== ROHU_029279 – MABP domain-containing protein, Labeo rohita [A0A498M030] ==

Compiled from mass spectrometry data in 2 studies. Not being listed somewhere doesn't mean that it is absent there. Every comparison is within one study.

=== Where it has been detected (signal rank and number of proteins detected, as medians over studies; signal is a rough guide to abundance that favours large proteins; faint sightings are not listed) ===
• intestine; rank 110 of 2000 (1 study)
• kidney (Labeo rohita with Edwardsiella tarda); rank 340 of 660 (1 study)
• kidney; rank 490 of 820 (1 study)